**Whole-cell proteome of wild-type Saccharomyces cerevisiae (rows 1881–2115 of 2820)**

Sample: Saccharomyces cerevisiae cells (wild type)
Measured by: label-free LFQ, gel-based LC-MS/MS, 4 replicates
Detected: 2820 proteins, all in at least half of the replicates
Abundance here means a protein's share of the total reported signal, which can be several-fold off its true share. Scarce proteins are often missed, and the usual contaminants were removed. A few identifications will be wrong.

| Gene name | Name | Share (ppm) | Seen in |
| --- | --- | --- | --- |
| SKN7 | Transcription factor SKN7 | 20 | 4/4 |
| KAP114 | Importin subunit beta-5 | 20 | 4/4 |
| KEL3 | Kelch repeat-containing protein 3 | 20 | 4/4 |
| SEC5 | Exocyst complex component SEC5 | 20 | 4/4 |
| HAT2 | Histone acetyltransferase type B subunit 2 | 20 | 4/4 |
| VRP1 | Verprolin | 20 | 4/4 |
| NNR2 | ATP-dependent (S)-NAD(P)H-hydrate dehydratase | 20 | 4/4 |
| PAN2 | PAN2-PAN3 deadenylation complex catalytic subunit PAN2 | 20 | 4/4 |
| RIB1 | GTP cyclohydrolase-2 | 20 | 4/4 |
| YKL069W | Free methionine-R-sulfoxide reductase | 20 | 4/4 |
| SOL1 | 6-phosphogluconolactonase-like protein 1 | 20 | 4/4 |
| HSU1 | Homocysteine/cysteine synthase | 20 | 4/4 |
| AST1 | Protein AST1 | 20 | 4/4 |
| PGA2 | Processing of GAS1 and ALP protein 2 | 20 | 4/4 |
| YGR026W | Uncharacterized membrane protein YGR026W | 20 | 4/4 |
| DET1 | Broad-range acid phosphatase DET1 | 20 | 4/4 |
| GDE1 | Glycerophosphocholine phosphodiesterase GDE1 | 20 | 4/4 |
| YDR391C | Uncharacterized protein YDR391C | 20 | 4/4 |
| VPS35 | Vacuolar protein sorting-associated protein 35 | 20 | 4/4 |
| CMC2 | COX assembly mitochondrial protein 2 | 20 | 4/4 |
| SWI3 | SWI/SNF complex subunit SWI3 | 20 | 4/4 |
| SAP185 | SIT4-associating protein SAP185 | 20 | 4/4 |
| MRP7 | Large ribosomal subunit protein bL27m | 20 | 4/4 |
| SEA4 | SEH-associated protein 4 | 20 | 4/4 |
| STB3 | Protein STB3 | 20 | 4/4 |
| PHS1 | Very-long-chain (3R)-3-hydroxyacyl-CoA dehydratase PHS1 | 20 | 3/4 |
| HPR1 | THO complex subunit HPR1 | 20 | 4/4 |
| TVP23 | Golgi apparatus membrane protein TVP23 | 19 | 4/4 |
| RAV1 | Regulator of V-ATPase in vacuolar membrane protein 1 | 19 | 4/4 |
| YGR117C | Uncharacterized protein YGR117C | 19 | 4/4 |
| YNL115C | Uncharacterized vacuolar membrane protein YNL115C | 19 | 4/4 |
| TFB1 | General transcription and DNA repair factor IIH subunit TFB1 | 19 | 4/4 |
| RRP8 | 25S rRNA (adenine(645)-N(1))-methyltransferase | 19 | 4/4 |
| MRPL17 | Large ribosomal subunit protein mL46 | 19 | 4/4 |
| TAT1 | Valine/tyrosine/tryptophan amino-acid permease 1 | 19 | 4/4 |
| CNB1 | Calcineurin subunit B | 19 | 4/4 |
| YEH2 | Sterol esterase 2 | 19 | 4/4 |
| UBP14 | Ubiquitin carboxyl-terminal hydrolase 14 | 19 | 4/4 |
| STT4 | Phosphatidylinositol 4-kinase STT4 | 19 | 4/4 |
| COA1 | Cytochrome c oxidase assembly factor 1 | 19 | 3/4 |
| MOT2 | General negative regulator of transcription subunit 4 | 19 | 4/4 |
| YML082W | Putative cystathionine gamma-synthase YML082W | 19 | 4/4 |
| GIP3 | GLC7-interacting protein 3 | 19 | 4/4 |
| COX20 | Cytochrome c oxidase assembly protein COX20, mitochondrial | 19 | 4/4 |
| FET5 | Iron transport multicopper oxidase FET5 | 19 | 4/4 |
| MRPL49 | Large ribosomal subunit protein bL21m | 19 | 4/4 |
| MCM2 | DNA replication licensing factor MCM2 | 19 | 4/4 |
| UTH1 | Probable secreted beta-glucosidase UTH1 | 19 | 4/4 |
| YML131W | Uncharacterized membrane protein YML131W | 19 | 4/4 |
| UBP10 | Ubiquitin carboxyl-terminal hydrolase 10 | 19 | 4/4 |
| MFT1 | THO complex subunit MFT1 | 19 | 4/4 |
| RDL2 | Thiosulfate sulfurtransferase RDL2, mitochondrial | 19 | 4/4 |
| RPF1 | Ribosome production factor 1 | 19 | 4/4 |
| CEM1 | 3-oxoacyl-[acyl-carrier-protein] synthase homolog | 19 | 4/4 |
| SUM1 | Suppressor of mar1-1 protein | 19 | 4/4 |
| MSL5 | Branchpoint-bridging protein | 19 | 4/4 |
| PRP8 | Pre-mRNA-splicing factor 8 | 19 | 4/4 |
| BUD32 | EKC/KEOPS complex subunit BUD32 | 19 | 4/4 |
| SEN54 | tRNA-splicing endonuclease subunit SEN54 | 19 | 3/4 |
| GRX8 | Glutaredoxin-8 | 19 | 4/4 |
| STE12 | Protein STE12 | 19 | 4/4 |
| DOM34 | Protein DOM34 | 19 | 4/4 |
| SPC2 | Signal peptidase complex subunit 2 | 19 | 4/4 |
| SET5 | Histone-lysine N-methyltransferase SET5 | 19 | 4/4 |
| MDV1 | Mitochondrial division protein 1 | 19 | 4/4 |
| MET13 | Methylenetetrahydrofolate reductase 2 | 19 | 4/4 |
| MRPL36 | Large ribosomal subunit protein bL31m | 18 | 4/4 |
| ADH2 | Alcohol dehydrogenase 2 | 18 | 3/4 |
| NHP6B | Non-histone chromosomal protein 6B | 18 | 3/4 |
| SPC3 | Signal peptidase complex subunit 3 | 18 | 4/4 |
| RCN2 | Regulator of calcineurin 2 | 18 | 4/4 |
| GPM3 | Phosphoglycerate mutase 3 | 18 | 4/4 |
| NAS2 | Probable 26S proteasome regulatory subunit p27 | 18 | 4/4 |
| MGR1 | Mitochondrial inner membrane i-AAA protease supercomplex subunit MGR1 | 18 | 4/4 |
| RUD3 | GRIP domain-containing protein RUD3 | 18 | 4/4 |
| COQ11 | MIOREX complex component 2 | 18 | 4/4 |
| ISC1 | Inositol phosphosphingolipids phospholipase C | 18 | 4/4 |
| LAG1 | Ceramide synthase LAG1 | 18 | 4/4 |
| HLJ1 | Protein HLJ1 | 18 | 4/4 |
| POL12 | DNA polymerase alpha subunit B | 18 | 4/4 |
| AIM21 | Altered inheritance of mitochondria protein 21 | 18 | 4/4 |
| BET4 | Geranylgeranyl transferase type-2 subunit alpha | 18 | 4/4 |
| IKI1 | Elongator complex protein 5 | 18 | 4/4 |
| YJR142W | Uncharacterized protein YJR142W | 18 | 4/4 |
| SRB2 | Mediator of RNA polymerase II transcription subunit 20 | 18 | 4/4 |
| ASG1 | Activator of stress genes 1 | 18 | 4/4 |
| SDH2 | Succinate dehydrogenase [ubiquinone] iron-sulfur subunit, mitochondrial | 18 | 4/4 |
| COQ1 | Hexaprenyl pyrophosphate synthase, mitochondrial | 18 | 4/4 |
| PSD1 | Phosphatidylserine decarboxylase proenzyme 1, mitochondrial | 18 | 4/4 |
| EMC3 | ER membrane protein complex subunit 3 | 18 | 3/4 |
| KRE6 | Beta-glucan synthesis-associated protein KRE6 | 18 | 4/4 |
| PPA2 | Inorganic pyrophosphatase, mitochondrial | 18 | 4/4 |
| MRPL35 | Large ribosomal subunit protein mL38 | 18 | 4/4 |
| SCT1 | Glycerol-3-phosphate O-acyltransferase 1 | 18 | 4/4 |
| YPT6 | GTP-binding protein YPT6 | 18 | 4/4 |
| TPK2 | cAMP-dependent protein kinase type 2 | 18 | 4/4 |
| SDS24 | Protein SDS24 | 18 | 4/4 |
| PAC10 | Prefoldin subunit 3 | 18 | 4/4 |
| ICP55 | Intermediate cleaving peptidase 55 | 18 | 4/4 |
| GAS5 | 1,3-beta-glucanosyltransferase GAS5 | 17 | 4/4 |
| GRX5 | Monothiol glutaredoxin-5, mitochondrial | 17 | 4/4 |
| RSM26 | Small ribosomal subunit protein mS42 | 17 | 4/4 |
| LCB4 | Sphingoid long chain base kinase 4 | 17 | 4/4 |
| TMA64 | Translation machinery-associated protein 64 | 17 | 4/4 |
| PIK1 | Phosphatidylinositol 4-kinase PIK1 | 17 | 4/4 |
| PEP8 | Carboxypeptidase Y-deficient protein 8 | 17 | 4/4 |
| YER010C | 4-hydroxy-4-methyl-2-oxoglutarate aldolase | 17 | 4/4 |
| OTU2 | OTU domain-containing protein 2 | 17 | 4/4 |
| AFG1 | Protein AFG1 | 17 | 4/4 |
| ACL4 | Assembly chaperone of RPL4 | 17 | 3/4 |
| SUA7 | Transcription initiation factor IIB | 17 | 4/4 |
| SLF1 | Protein SLF1 | 17 | 4/4 |
| CTK1 | CTD kinase subunit alpha | 17 | 4/4 |
| SNF2 | Transcription regulatory protein SNF2 | 17 | 4/4 |
| TOH1 | Probable circularly permuted 1,3-beta-glucanase YJL171C | 17 | 4/4 |
| GPI16 | GPI transamidase component GPI16 | 17 | 4/4 |
| FPR2 | Peptidyl-prolyl cis-trans isomerase FPR2 | 17 | 4/4 |
| EMC10 | Endoplasmic reticulum membrane protein complex subunit 10 | 17 | 3/4 |
| YSH1 | Endoribonuclease YSH1 | 17 | 4/4 |
| MLC2 | Myosin light chain 2 | 17 | 4/4 |
| PEP3 | Vacuolar membrane protein PEP3 | 17 | 4/4 |
| ALG1 | Chitobiosyldiphosphodolichol beta-mannosyltransferase | 17 | 4/4 |
| BNI5 | Bud neck protein 5 | 17 | 4/4 |
| MDE1 | Methylthioribulose-1-phosphate dehydratase | 17 | 4/4 |
| COX4 | Cytochrome c oxidase subunit 4, mitochondrial | 17 | 4/4 |
| SLK19 | Kinetochore protein SLK19 | 17 | 4/4 |
| COG5 | Conserved oligomeric Golgi complex subunit 5 | 17 | 4/4 |
| YKL063C | Uncharacterized protein YKL063C | 17 | 4/4 |
| ADI1 | Acireductone dioxygenase | 17 | 4/4 |
| LAA1 | AP-1 accessory protein LAA1 | 17 | 4/4 |
| ATP14 | ATP synthase subunit H, mitochondrial | 17 | 4/4 |
| RAD3 | General transcription and DNA repair factor IIH helicase subunit XPD/RAD3 | 17 | 4/4 |
| YGL242C | Ankyrin repeat-containing protein YGL242C | 17 | 3/4 |
| YGR017W | Uncharacterized protein YGR017W | 17 | 4/4 |
| URK1 | Uridine kinase | 17 | 4/4 |
| INP52 | Polyphosphatidylinositol phosphatase INP52 | 17 | 3/4 |
| SDS23 | Protein SDS23 | 17 | 3/4 |
| SHR3 | Secretory component protein SHR3 | 17 | 4/4 |
| YMR196W | Uncharacterized protein YMR196W | 17 | 4/4 |
| AKL1 | Serine/threonine-protein kinase AKL1 | 17 | 4/4 |
| RXT3 | Transcriptional regulatory protein RXT3 | 16 | 4/4 |
| BNA4 | Kynurenine 3-monooxygenase | 16 | 4/4 |
| GEA1 | ARF guanine-nucleotide exchange factor 1 | 16 | 4/4 |
| MLF3 | Protein MLF3 | 16 | 3/4 |
| WHI4 | Protein WHI4 | 16 | 4/4 |
| JIP5 | WD repeat-containing protein JIP5 | 16 | 4/4 |
| PHA2 | Probable prephenate dehydratase | 16 | 4/4 |
| ABZ1 | Aminodeoxychorismate synthase | 16 | 4/4 |
| RQC1 | Ribosome quality control complex subunit 1 | 16 | 4/4 |
| TRM9 | tRNA (carboxymethyluridine(34)-5-O)-methyltransferase | 16 | 4/4 |
| TVP18 | Golgi apparatus membrane protein TVP18 | 16 | 4/4 |
| AIF1 | Apoptosis-inducing factor 1 | 16 | 4/4 |
| BIM1 | Protein BIM1 | 16 | 4/4 |
| IMP4 | U3 small nucleolar ribonucleoprotein protein IMP4 | 16 | 4/4 |
| ATF2 | Alcohol O-acetyltransferase 2 | 16 | 4/4 |
| MRPL24 | Large ribosomal subunit protein bL28m | 16 | 4/4 |
| YDL144C | Uncharacterized protein YDL144C | 16 | 4/4 |
| YGR250C | Uncharacterized RNA-binding protein YGR250C | 16 | 4/4 |
| COG3 | Conserved oligomeric Golgi complex subunit 3 | 16 | 4/4 |
| TOA2 | Transcription initiation factor IIA subunit 2 | 16 | 4/4 |
| RPB9 | DNA-directed RNA polymerase II subunit RPB9 | 16 | 4/4 |
| COG8 | Conserved oligomeric Golgi complex subunit 8 | 16 | 4/4 |
| PET123 | Small ribosomal subunit protein mS26 | 16 | 4/4 |
| COQ8 | Atypical kinase COQ8, mitochondrial | 16 | 4/4 |
| WTM2 | Transcriptional modulator WTM2 | 16 | 4/4 |
| TIP20 | Protein transport protein TIP20 | 16 | 4/4 |
| YGR266W | Uncharacterized protein YGR266W | 16 | 4/4 |
| CDC50 | Phospholipid-transporting ATPase accessory subunit CDC50 | 16 | 4/4 |
| SEC1 | Protein transport protein SEC1 | 16 | 4/4 |
| MRPL31 | Large ribosomal subunit protein mL60 | 16 | 3/4 |
| GRX6 | Monothiol glutaredoxin-6 | 16 | 4/4 |
| FMN1 | Riboflavin kinase | 16 | 4/4 |
| CRH1 | Congo red hypersensitive protein 1 | 16 | 4/4 |
| VPS41 | Vacuolar protein sorting-associated protein 41 | 16 | 3/4 |
| CAK1 | Serine/threonine-protein kinase CAK1 | 15 | 4/4 |
| SLH1 | RQC trigger complex helicase SLH1 | 15 | 4/4 |
| PHO4 | Phosphate system positive regulatory protein PHO4 | 15 | 4/4 |
| NDC1 | Nucleoporin NDC1 | 15 | 3/4 |
| FYV7 | rRNA-processing protein FYV7 | 15 | 4/4 |
| MCM7 | DNA replication licensing factor MCM7 | 15 | 4/4 |
| YCR090C | UPF0587 protein YCR090C | 15 | 4/4 |
| CDC14 | Tyrosine-protein phosphatase CDC14 | 15 | 4/4 |
| SNC1 | Synaptobrevin homolog 1 | 15 | 4/4 |
| ANB1 | Eukaryotic translation initiation factor 5A-2 | 15 | 4/4 |
| PIN4 | RNA-binding protein PIN4 | 15 | 4/4 |
| RPP1 | Ribonuclease P/MRP protein subunit RPP1 | 15 | 4/4 |
| SRB4 | Mediator of RNA polymerase II transcription subunit 17 | 15 | 4/4 |
| MRPL39 | Large ribosomal subunit protein bL33m | 15 | 3/4 |
| YHR127W | Uncharacterized protein YHR127W | 15 | 4/4 |
| HCS1 | DNA polymerase alpha-associated DNA helicase A | 15 | 4/4 |
| THI80 | Thiamine pyrophosphokinase | 15 | 4/4 |
| DOS2 | Protein DOS2 | 15 | 4/4 |
| RGD1 | RHO GTPase-activating protein RGD1 | 15 | 4/4 |
| SOL4 | 6-phosphogluconolactonase 4 | 15 | 4/4 |
| FAF1 | Protein FAF1 | 15 | 3/4 |
| TAP42 | Type 2A phosphatase-associated protein 42 | 15 | 4/4 |
| GRX4 | Monothiol glutaredoxin-4 | 15 | 4/4 |
| APN1 | Apurinic-apyrimidinic endonuclease 1 | 15 | 4/4 |
| HTZ1 | Histone H2A.Z | 15 | 3/4 |
| MOT3 | Transcriptional activator/repressor MOT3 | 15 | 3/4 |
| DBP7 | ATP-dependent RNA helicase DBP7 | 15 | 4/4 |
| MAK11 | Protein MAK11 | 15 | 4/4 |
| BIO2 | Biotin synthase, mitochondrial | 15 | 4/4 |
| DPB4 | DNA polymerase epsilon subunit D | 15 | 4/4 |
| SRC1 | Inner nuclear membrane protein SRC1 | 15 | 4/4 |
| GYP5 | GTPase-activating protein GYP5 | 15 | 4/4 |
| SEC10 | Exocyst complex component SEC10 | 15 | 4/4 |
| SPT8 | SAGA complex subunit SPT8 | 15 | 4/4 |
| MRPS5 | Small ribosomal subunit protein uS5m | 15 | 4/4 |
| DAM1 | DASH complex subunit DAM1 | 15 | 4/4 |
| GCR2 | Glycolytic genes transcriptional activator GCR2 | 15 | 3/4 |
| RPC17 | DNA-directed RNA polymerase III subunit RPC9 | 15 | 4/4 |
| PUP3 | Proteasome subunit beta type-3 | 15 | 4/4 |
| RNT1 | Ribonuclease 3 | 15 | 3/4 |
| SCJ1 | DnaJ-related protein SCJ1 | 15 | 4/4 |
| PDC5 | Pyruvate decarboxylase isozyme 2 | 15 | 4/4 |
| SIM1 | Probable secreted beta-glucosidase SIM1 | 15 | 4/4 |
| RGI1 | Respiratory growth induced protein 1 | 15 | 4/4 |
| SWP82 | SWI/SNF global transcription activator complex subunit SWP82 | 15 | 4/4 |
| RPN14 | 26S proteasome regulatory subunit RPN14 | 15 | 4/4 |
| FMP27 | Protein FMP27, mitochondrial | 14 | 4/4 |
| TFC1 | Transcription factor tau 95 kDa subunit | 14 | 4/4 |
| PPM1 | Leucine carboxyl methyltransferase 1 | 14 | 4/4 |
| CAB5 | Dephospho-CoA kinase CAB5 | 14 | 4/4 |
| SEG1 | Eisosome protein SEG1 | 14 | 4/4 |
| SMF3 | Iron transporter SMF3 | 14 | 4/4 |
| RSM28 | Small ribosomal subunit protein mS46 | 14 | 4/4 |
| HAL5 | Serine/threonine-protein kinase HAL5 | 14 | 4/4 |
| GRH1 | GRASP65 homolog protein 1 | 14 | 3/4 |
| GLE2 | mRNA export factor GLE2 | 14 | 3/4 |
| BOI2 | BEM1-interacting protein 2 | 14 | 4/4 |
| THG1 | tRNA(His) guanylyltransferase | 14 | 3/4 |
| ROY1 | Non-SCF-type F-box protein ROY1 | 14 | 4/4 |
| GTS1 | Protein GTS1 | 14 | 4/4 |
| RRP40 | Exosome complex component RRP40 | 14 | 4/4 |